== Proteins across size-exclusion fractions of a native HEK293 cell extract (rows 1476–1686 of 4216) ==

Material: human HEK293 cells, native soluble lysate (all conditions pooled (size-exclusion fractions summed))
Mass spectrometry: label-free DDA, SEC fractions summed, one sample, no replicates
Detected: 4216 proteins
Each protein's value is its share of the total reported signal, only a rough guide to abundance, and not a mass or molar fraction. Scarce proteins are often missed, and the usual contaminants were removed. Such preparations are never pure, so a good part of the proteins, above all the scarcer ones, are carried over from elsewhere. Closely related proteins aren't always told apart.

AAMP: 70 ppm; LARS2: 70 ppm; PTRHD1: 70 ppm; EMC7: 70 ppm; PLPBP: 69 ppm; RPAP3: 69 ppm; TKFC: 69 ppm; HACL1: 69 ppm; SNX3: 69 ppm; NEDD8: 69 ppm; SNRPB2: 69 ppm; NDUFV2: 69 ppm; WBP2: 69 ppm; SUPV3L1: 69 ppm; SLC29A1: 69 ppm; TMEM33: 69 ppm; RER1: 69 ppm; PAIP1: 69 ppm; M6PR: 69 ppm; PCNP: 69 ppm; ILKAP: 69 ppm; PFN2: 69 ppm; NDUFB9: 68 ppm; CSTF3: 68 ppm; ATP6AP1: 68 ppm; TRAPPC3: 68 ppm; MDN1: 68 ppm; DDX20: 68 ppm.
MRPS31: 68 ppm; MRPL39: 68 ppm; RPL36A: 67 ppm; PTPRF: 67 ppm; LYPLA1: 67 ppm; NDUFC2/NDUFC2-KCTD14: 67 ppm; RNASEH2C: 67 ppm; MRPL9: 67 ppm; ACTR1B: 67 ppm; FERMT2: 67 ppm; STRN: 67 ppm; GLS: 67 ppm; GNAI3/GNAI1: 67 ppm; CAMK2D: 66 ppm; TRIM33: 66 ppm; ECI2: 66 ppm; COTL1: 66 ppm; PRIM1: 66 ppm; CDV3: 66 ppm; GIPC1: 66 ppm; BANF1: 66 ppm; SIGMAR1: 66 ppm; TUBGCP2: 66 ppm; MMGT1: 65 ppm; ATP6AP2: 65 ppm; SYNE1: 65 ppm; TUBB6: 65 ppm; NUP214: 65 ppm.
APOO: 65 ppm; UFD1: 65 ppm; BICD2: 65 ppm; ARL1: 65 ppm; VPS25: 65 ppm; ANXA1: 65 ppm; SAMHD1: 65 ppm; EIF1: 65 ppm; ECI1: 65 ppm; SUMO1: 64 ppm; AKT2: 64 ppm; TM9SF4: 64 ppm; UBR5: 64 ppm; CSTF2: 64 ppm; SURF4: 64 ppm; SKIC3: 64 ppm; MTA1: 63 ppm; MRPS5: 63 ppm; POLN: 63 ppm; ANXA4: 63 ppm; PEX14: 63 ppm; PALS2: 63 ppm; PDS5A: 63 ppm; VPS29: 63 ppm; TRUB1: 63 ppm; TSNAX: 63 ppm; PTGFRN: 62 ppm; NDUFB11: 62 ppm.
CLCC1: 62 ppm; NUP50: 62 ppm; ABI1: 62 ppm; PSME2: 62 ppm; NFS1: 62 ppm; SEC11A: 62 ppm; EIF2S2: 62 ppm; SRRM1: 62 ppm; ARPC1A: 62 ppm; SNU13: 62 ppm; CD9: 61 ppm; LGALS3: 61 ppm; GTF2F2: 61 ppm; SPCS3: 61 ppm; ATF7IP: 61 ppm; CUTA: 61 ppm; ARL8B: 61 ppm; POLD1: 61 ppm; TRNT1: 61 ppm; NDC80: 61 ppm; USP11: 61 ppm; MRPL4: 60 ppm; AK1: 60 ppm; VAMP7: 60 ppm; RPRD1B: 60 ppm; CPT2: 60 ppm; ARHGAP1: 60 ppm; GLDC: 60 ppm.
CRK: 60 ppm; HNRNPAB: 60 ppm; KDM1A: 60 ppm; REXO2: 60 ppm; RAB3GAP1: 60 ppm; HSPA13: 59 ppm; OSBP: 59 ppm; IPO8: 59 ppm; TACC3: 59 ppm; KIF4A: 59 ppm; SEC16A: 59 ppm; ARL6IP5: 59 ppm; CSTF1: 59 ppm; H3C15/H3-4/H3-3A/…: 59 ppm; KIF23: 59 ppm; ROMO1: 59 ppm; WDR5: 58 ppm; UBE2V1: 58 ppm; NRAS: 58 ppm; SRP54: 58 ppm; IDH3G: 58 ppm; CLPX: 58 ppm; TBRG4: 58 ppm; EHD4: 58 ppm; ENSA: 58 ppm; RALA: 58 ppm; NMD3: 58 ppm; GSK3A: 58 ppm.
VPS26A: 58 ppm; ADISSP: 58 ppm; INF2: 58 ppm; GCLC: 57 ppm; CD276: 57 ppm; BCAT1: 57 ppm; RTRAF: 57 ppm; AK6: 57 ppm; RABL6: 57 ppm; MRPS10: 57 ppm; MTX2: 57 ppm; MRPL53: 57 ppm; SELENBP1: 56 ppm; RPL37A: 56 ppm; DHCR7: 56 ppm; TIMM8B: 56 ppm; TBC1D13: 56 ppm; MRPL19: 56 ppm; RANBP9: 56 ppm; UBE2E2: 56 ppm; MT-ATP8: 56 ppm; SFXN3: 56 ppm; GAA: 56 ppm; PPIH: 56 ppm; LYRM7: 55 ppm; CLINT1: 55 ppm; SDCBP: 55 ppm; SNRPD1: 55 ppm.
GUK1: 55 ppm; MRPL28: 55 ppm; LIN7C: 55 ppm; ARFGAP1: 55 ppm; MRPS15: 55 ppm; MRPL49: 55 ppm; CHCHD2/CHCHD2P9: 55 ppm; PPP4R2: 55 ppm; MAVS: 55 ppm; FBL: 54 ppm; RELA: 54 ppm; NAP1L4: 54 ppm; NCAM1: 54 ppm; CYP51A1: 54 ppm; TUBB3: 53 ppm; MICOS10: 53 ppm; PRPS2: 53 ppm; AK3: 53 ppm; TMTC3: 53 ppm; HNRNPC: 53 ppm; MGST3: 53 ppm; PSMG1: 53 ppm; CTNNB1: 53 ppm; ATAD3B: 53 ppm; GSTK1: 53 ppm; CLPTM1L: 53 ppm; PAPOLA: 53 ppm; S100A11: 52 ppm.
XPOT: 52 ppm; COA7: 52 ppm; WRNIP1: 52 ppm; TMED5: 52 ppm; LEO1: 52 ppm; IMPDH1: 52 ppm; FKBP11: 52 ppm; POLR2B: 52 ppm; TOP1: 52 ppm; IKBIP: 52 ppm; DPH5: 52 ppm; HBS1L: 52 ppm; MOB1A/MOB1B: 52 ppm; PHPT1: 52 ppm; NIPSNAP1: 52 ppm.